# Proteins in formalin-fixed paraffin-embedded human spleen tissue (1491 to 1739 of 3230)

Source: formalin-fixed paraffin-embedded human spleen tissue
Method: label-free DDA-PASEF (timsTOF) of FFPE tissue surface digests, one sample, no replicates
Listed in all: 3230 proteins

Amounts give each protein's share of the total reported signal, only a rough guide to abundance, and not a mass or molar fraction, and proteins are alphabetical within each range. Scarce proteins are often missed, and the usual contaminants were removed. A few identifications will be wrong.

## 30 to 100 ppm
ABI1 – Abl interactor 1 [Q8IZP0]
ACP1 – Low molecular weight phosphotyrosine protein phosphatase [P24666]
ACTR1B – Beta-centractin [P42025]
ACTR3B – Actin-related protein 3B [Q9P1U1]
ACTR3C – Actin-related protein 3C [Q9C0K3]
ADNP – Activity-dependent neuroprotector homeobox protein [Q9H2P0]
AGA – N(4)-(beta-N-acetylglucosaminyl)-L-asparaginase [P20933]
AHCTF1 – Protein ELYS [Q8WYP5]
AIF1 – Allograft inflammatory factor 1 [P55008]
AK3 – GTP:AMP phosphotransferase AK3, mitochondrial [Q9UIJ7]
AKAP8L – A-kinase anchor protein 8-like [Q9ULX6]
AMBP – Protein AMBP [P02760]
ANP32E – Acidic leucine-rich nuclear phosphoprotein 32 family member E [Q9BTT0]
AP2A2 – AP-2 complex subunit alpha-2 [O94973]
AP3D1 – AP-3 complex subunit delta-1 [O14617]
ARAP1 – Arf-GAP with Rho-GAP domain, ANK repeat and PH domain-containing protein 1 [Q96P48]
ARFGAP2 – ADP-ribosylation factor GTPase-activating protein 2 [Q8N6H7]
ARG1 – Arginase-1 [P05089]
ARL6IP4 – ADP-ribosylation factor-like protein 6-interacting protein 4 [Q66PJ3]
ARRB1 – Beta-arrestin-1 [P49407]
ASH2L – Set1/Ash2 histone methyltransferase complex subunit ASH2 [Q9UBL3]
ATL3 – Atlastin-3 [Q6DD88]
ATP2B1 – Plasma membrane calcium-transporting ATPase 1 [P20020]
ATP2B4 – Plasma membrane calcium-transporting ATPase 4 [P23634]
ATXN2 – Ataxin-2 [Q99700]
BABAM2 – BRISC and BRCA1-A complex member 2 [Q9NXR7]
BLOC1S3 – Biogenesis of lysosome-related organelles complex 1 subunit 3 [Q6QNY0]
BMP2K – BMP-2-inducible protein kinase [Q9NSY1]
BOD1L1 – Biorientation of chromosomes in cell division protein 1-like 1 [Q8NFC6]
BOLA2 – BolA-like protein 2 [Q9H3K6]
BRD4 – Bromodomain-containing protein 4 [O60885]
BSG – Basigin [P35613]
BTF3L4 – Transcription factor BTF3 homolog 4 [Q96K17]
C1orf198 – Uncharacterized protein C1orf198 [Q9H425]
C1QBP – Complement component 1 Q subcomponent-binding protein, mitochondrial [Q07021]
C1QC – Complement C1q subcomponent subunit C [P02747]
CAPN2 – Calpain-2 catalytic subunit [P17655]
CASP1 – Caspase-1 [P29466]
CC2D1A – Coiled-coil and C2 domain-containing protein 1A [Q6P1N0]
CCDC22 – Coiled-coil domain-containing protein 22 [O60826]
CCT4 – T-complex protein 1 subunit delta [P50991]
CD163 – Scavenger receptor cysteine-rich type 1 protein M130 [Q86VB7]
CDC42EP1 – Cdc42 effector protein 1 [Q00587]
CDC73 – Parafibromin [Q6P1J9]
CEACAM1 – Cell adhesion molecule CEACAM1 [P13688]
CFB – Complement factor B [P00751]
CFL2 – Cofilin-2 [Q9Y281]
CHD3 – Chromodomain-helicase-DNA-binding protein 3 [Q12873]
CHERP – Calcium homeostasis endoplasmic reticulum protein [Q8IWX8]
CHLSN – Protein cholesin [Q9BRJ6]
CHMP4A – Charged multivesicular body protein 4a [Q9BY43]
CHMP5 – Charged multivesicular body protein 5 [Q9NZZ3]
CMAS – N-acylneuraminate cytidylyltransferase [Q8NFW8]
CMPK1 – UMP-CMP kinase [P30085]
CNOT3 – CCR4-NOT transcription complex subunit 3 [O75175]
CNP – 2',3'-cyclic-nucleotide 3'-phosphodiesterase [P09543]
COLGALT1 – Procollagen galactosyltransferase 1 [Q8NBJ5]
CPT1A – Carnitine O-palmitoyltransferase 1, liver isoform [P50416]
CS – Citrate synthase, mitochondrial [O75390]
CSNK2A1 – Casein kinase II subunit alpha [P68400]
DARS1 – Aspartate--tRNA ligase, cytoplasmic [P14868]
DDT – D-dopachrome decarboxylase [P30046]
DDTL – D-dopachrome decarboxylase-like protein [A6NHG4]
DDX24 – ATP-dependent RNA helicase DDX24 [Q9GZR7]
DDX39B – Spliceosome RNA helicase DDX39B [Q13838]
DECR1 – 2,4-dienoyl-CoA reductase [(3E)-enoyl-CoA-producing], mitochondrial [Q16698]
DLST – Dihydrolipoyllysine-residue succinyltransferase component of 2-oxoglutarate dehydrogenase complex, mitochondrial [P36957]
DNAJB1 – DnaJ homolog subfamily B member 1 [P25685]
DNAJB6 – DnaJ homolog subfamily B member 6 [O75190]
DOK3 – Docking protein 3 [Q7L591]
DPP7 – Dipeptidyl peptidase 2 [Q9UHL4]
DRG1 – Developmentally-regulated GTP-binding protein 1 [Q9Y295]
EIF2AK2 – Interferon-induced, double-stranded RNA-activated protein kinase [P19525]
EIF3F – Eukaryotic translation initiation factor 3 subunit F [O00303]
ELMO1 – Engulfment and cell motility protein 1 [Q92556]
ELMO2 – Engulfment and cell motility protein 2 [Q96JJ3]
ELOA – Elongin-A [Q14241]
ENSA – Alpha-endosulfine [O43768]
EPB42 – Protein 4.2 [P16452]
ERG – Transcriptional regulator ERG [P11308]
EVA1B – Protein eva-1 homolog B [Q9NVM1]
FAH – Fumarylacetoacetase [P16930]
FBLIM1 – Filamin-binding LIM protein 1 [Q8WUP2]
FH – Fumarate hydratase, mitochondrial [P07954]
FN3KRP – Ketosamine-3-kinase [Q9HA64]
FYCO1 – FYVE and coiled-coil domain-containing protein 1 [Q9BQS8]
GCN1 – Stalled ribosome sensor GCN1 [Q92616]
GIMAP7 – GTPase IMAP family member 7 [Q8NHV1]
GRAP2 – GRB2-related adapter protein 2 [O75791]
GSTM1 – Glutathione S-transferase Mu 1 [P09488]
GTPBP1 – GTP-binding protein 1 [O00178]
HCK – Tyrosine-protein kinase HCK [P08631]
HDDC3 – Guanosine-3',5'-bis(diphosphate) 3'-pyrophosphohydrolase MESH1 [Q8N4P3]
HLA-DQB1 – HLA class II histocompatibility antigen, DQ beta 1 chain [P01920]
HMGN2 – Non-histone chromosomal protein HMG-17 [P05204]
HMOX2 – Heme oxygenase 2 [P30519]
HOOK3 – Protein Hook homolog 3 [Q86VS8]
HSF1 – Heat shock factor protein 1 [Q00613]
HTT – Huntingtin [P42858]
HYPK – Huntingtin-interacting protein K [Q9NX55]
IFI35 – Interferon-induced 35 kDa protein [P80217]
IGKV3-15 – Immunoglobulin kappa variable 3-15 [P01624]
IGLV3-21 – Immunoglobulin lambda variable 3-21 [P80748]
IKZF3 – Zinc finger protein Aiolos [Q9UKT9]
IRF2BPL – Probable E3 ubiquitin-protein ligase IRF2BPL [Q9H1B7]
ITIH2 – Inter-alpha-trypsin inhibitor heavy chain H2 [P19823]
JCHAIN – Immunoglobulin J chain [P01591]
KGD4 – Alpha-ketoglutarate dehydrogenase component 4 [P82909]
KMT2A – Histone-lysine N-methyltransferase 2A [Q03164]
KRR1 – KRR1 small subunit processome component homolog [Q13601]
LAMTOR3 – Ragulator complex protein LAMTOR3 [Q9UHA4]
LANCL1 – Glutathione S-transferase LANCL1 [O43813]
LARP7 – La-related protein 7 [Q4G0J3]
LARS1 – Leucine--tRNA ligase, cytoplasmic [Q9P2J5]
LIN7A – Protein lin-7 homolog A [O14910]
LYPLA1 – Acyl-protein thioesterase 1 [O75608]
MAGOH – Protein mago nashi homolog [P61326]
MAGOHB – Protein mago nashi homolog 2 [Q96A72]
MBNL1 – Muscleblind-like protein 1 [Q9NR56]
MCAM – Cell surface glycoprotein MUC18 [P43121]
ME2 – NAD-dependent malic enzyme, mitochondrial [P23368]
METTL3 – N(6)-adenosine-methyltransferase catalytic subunit METTL3 [Q86U44]
MPST – 3-mercaptopyruvate sulfurtransferase [P25325]
MRC2 – C-type mannose receptor 2 [Q9UBG0]
MX2 – Interferon-induced GTP-binding protein Mx2 [P20592]
MXRA7 – Matrix-remodeling-associated protein 7 [P84157]
MYCT1 – Myc target protein 1 [Q8N699]
MYO1G – Unconventional myosin-Ig [B0I1T2]
NAE1 – NEDD8-activating enzyme E1 regulatory subunit [Q13564]
NANS – N-acetylneuraminate-9-phosphate synthase [Q9NR45]
NAXE – NAD(P)H-hydrate epimerase [Q8NCW5]
NBN – Nibrin [O60934]
NDUFV2 – NADH dehydrogenase [ubiquinone] flavoprotein 2, mitochondrial [P19404]
NEK9 – Serine/threonine-protein kinase Nek9 [Q8TD19]
NEXN – Nexilin [Q0ZGT2]
NFKB1 – Nuclear factor NF-kappa-B p105 subunit [P19838]
NOSIP – Nitric oxide synthase-interacting protein [Q9Y314]
OSBPL8 – Oxysterol-binding protein-related protein 8 [Q9BZF1]
PACS1 – Phosphofurin acidic cluster sorting protein 1 [Q6VY07]
PBXIP1 – Pre-B-cell leukemia transcription factor-interacting protein 1 [Q96AQ6]
PCBD1 – Pterin-4-alpha-carbinolamine dehydratase [P61457]
PDXK – Pyridoxal kinase [O00764]
PELP1 – Proline-, glutamic acid- and leucine-rich protein 1 [Q8IZL8]
PGLYRP1 – Peptidoglycan recognition protein 1 [O75594]
PHLDB1 – Pleckstrin homology-like domain family B member 1 [Q86UU1]
PKN2 – Serine/threonine-protein kinase N2 [Q16513]
PLAA – Phospholipase A-2-activating protein [Q9Y263]
PLEKHO1 – Pleckstrin homology domain-containing family O member 1 [Q53GL0]
PLPBP – Pyridoxal phosphate homeostasis protein [O94903]
POLR2B – DNA-directed RNA polymerase II subunit RPB2 [P30876]
PPA2 – Inorganic pyrophosphatase 2, mitochondrial [Q9H2U2]
PPFIBP1 – Liprin-beta-1 [Q86W92]
PPIAL4A – Peptidyl-prolyl cis-trans isomerase A-like 4A [Q9Y536]
PPIAL4C – Peptidyl-prolyl cis-trans isomerase A-like 4C [A0A0B4J2A2]
PPIAL4D – Peptidyl-prolyl cis-trans isomerase A-like 4D [F5H284]
PPIAL4E – Peptidyl-prolyl cis-trans isomerase A-like 4E [A0A075B759]
PPIAL4F – Peptidyl-prolyl cis-trans isomerase A-like 4F [P0DN26]
PPIAL4H – Peptidyl-prolyl cis-trans isomerase A-like 4H [A0A075B767]
PPIL1 – Peptidyl-prolyl cis-trans isomerase-like 1 [Q9Y3C6]
PPP1R21 – Protein phosphatase 1 regulatory subunit 21 [Q6ZMI0]
PPP2R5A – Serine/threonine-protein phosphatase 2A 56 kDa regulatory subunit alpha isoform [Q15172]
PRCC – Proline-rich protein PRCC [Q92733]
PRMT5 – Protein arginine N-methyltransferase 5 [O14744]
PRPF3 – U4/U6 small nuclear ribonucleoprotein Prp3 [O43395]
PRPF31 – U4/U6 small nuclear ribonucleoprotein Prp31 [Q8WWY3]
PRPF4 – U4/U6 small nuclear ribonucleoprotein Prp4 [O43172]
PSMA2 – Proteasome subunit alpha type-2 [P25787]
PSMB2 – Proteasome subunit beta type-2 [P49721]
PSMC4 – 26S proteasome regulatory subunit 6B [P43686]
PSMD12 – 26S proteasome non-ATPase regulatory subunit 12 [O00232]
PSMD4 – 26S proteasome non-ATPase regulatory subunit 4 [P55036]
PSMD6 – 26S proteasome non-ATPase regulatory subunit 6 [Q15008]
PTK2 – Focal adhesion kinase 1 [Q05397]
PTPN1 – Tyrosine-protein phosphatase non-receptor type 1 [P18031]
RAB1A – Ras-related protein Rab-1A [P62820]
RAB2A – Ras-related protein Rab-2A [P61019]
RAB8A – Ras-related protein Rab-8A [P61006]
RALA – Ras-related protein Ral-A [P11233]
RBM4 – RNA-binding protein 4 [Q9BWF3]
RBM42 – RNA-binding protein 42 [Q9BTD8]
RBPMS – RNA-binding protein with multiple splicing [Q93062]
RCN1 – Reticulocalbin-1 [Q15293]
RCN3 – Reticulocalbin-3 [Q96D15]
RFX5 – DNA-binding protein RFX5 [P48382]
RPL14 – Large ribosomal subunit protein eL14 [P50914]
RPS29 – Small ribosomal subunit protein uS14 [P62273]
RRP1B – Ribosomal RNA processing protein 1 homolog B [Q14684]
RUFY1 – RUN and FYVE domain-containing protein 1 [Q96T51]
RUNX3 – Runt-related transcription factor 3 [Q13761]
S100A12 – Protein S100-A12 [P80511]
S100A13 – Protein S100-A13 [Q99584]
SAE1 – SUMO-activating enzyme subunit 1 [Q9UBE0]
SCFD1 – Sec1 family domain-containing protein 1 [Q8WVM8]
SERPINA3 – Alpha-1-antichymotrypsin [P01011]
SERPINB9 – Serpin B9 [P50453]
SF3A2 – Splicing factor 3A subunit 2 [Q15428]
SGSH – N-sulphoglucosamine sulphohydrolase [P51688]
SH3GL2 – Endophilin-A1 [Q99962]
SH3GLB1 – Endophilin-B1 [Q9Y371]
SKP1 – S-phase kinase-associated protein 1 [P63208]
SMU1 – WD40 repeat-containing protein SMU1 [Q2TAY7]
SNRNP40 – U5 small nuclear ribonucleoprotein 40 kDa protein [Q96DI7]
SP110 – Sp110 nuclear body protein [Q9HB58]
SQSTM1 – Sequestosome-1 [Q13501]
SRA1 – Steroid receptor RNA activator 1 [Q9HD15]
SRM – Spermidine synthase [P19623]
SRP54 – Signal recognition particle subunit SRP54 [P61011]
SRP9 – Signal recognition particle 9 kDa protein [P49458]
SRPRB – Signal recognition particle receptor subunit beta [Q9Y5M8]
SRSF4 – Serine/arginine-rich splicing factor 4 [Q08170]
STAT3 – Signal transducer and activator of transcription 3 [P40763]
STK24 – Serine/threonine-protein kinase 24 [Q9Y6E0]
SUSD2 – Sushi domain-containing protein 2 [Q9UGT4]
SYK – Tyrosine-protein kinase SYK [P43405]
SYTL4 – Synaptotagmin-like protein 4 [Q96C24]
TAOK3 – Serine/threonine-protein kinase TAO3 [Q9H2K8]
TERF2 – Telomeric repeat-binding factor 2 [Q15554]
TERF2IP – Telomeric repeat-binding factor 2-interacting protein 1 [Q9NYB0]
THYN1 – Thymocyte nuclear protein 1 [Q9P016]
TMPO – Lamina-associated polypeptide 2, isoform alpha [P42166]
TMX3 – Protein disulfide-isomerase TMX3 [Q96JJ7]
TOLLIP – Toll-interacting protein [Q9H0E2]
TOM1 – Target of Myb1 membrane trafficking protein [O60784]
TPPP – Tubulin polymerization-promoting protein [O94811]
TRIP6 – Thyroid receptor-interacting protein 6 [Q15654]
TSNAX – Translin-associated protein X [Q99598]
TTC1 – Tetratricopeptide repeat protein 1 [Q99614]
TTLL12 – Tubulin--tyrosine ligase-like protein 12 [Q14166]
TTR – Transthyretin [P02766]
TUFM – Elongation factor Tu, mitochondrial [P49411]
UBE2D2 – Ubiquitin-conjugating enzyme E2 D2 [P62837]
UBE2D3 – Ubiquitin-conjugating enzyme E2 D3 [P61077]
UBE2L3 – Ubiquitin-conjugating enzyme E2 L3 [P68036]
UBQLN1 – Ubiquilin-1 [Q9UMX0]
UCHL3 – Ubiquitin carboxyl-terminal hydrolase isozyme L3 [P15374]
UFL1 – E3 UFM1-protein ligase 1 [O94874]
UFM1 – Ubiquitin-fold modifier 1 [P61960]
UNC13D – Protein unc-13 homolog D [Q70J99]
UQCRC2 – Cytochrome b-c1 complex subunit 2, mitochondrial [P22695]
VAC14 – Protein VAC14 homolog [Q08AM6]
VCPIP1 – Deubiquitinating protein VCPIP1 [Q96JH7]
VRK1 – Serine/threonine-protein kinase VRK1 [Q99986]
WAC – WW domain-containing adapter protein with coiled-coil [Q9BTA9]
WDFY1 – WD repeat and FYVE domain-containing protein 1 [Q8IWB7]
WDR33 – pre-mRNA 3' end processing protein WDR33 [Q9C0J8]
XRCC1 – DNA repair protein XRCC1 [P18887]
YTHDC1 – YTH domain-containing protein 1 [Q96MU7]
ZC3HC1 – Zinc finger C3HC-type protein 1 [Q86WB0]
ZNF22 – Zinc finger protein 22 [P17026]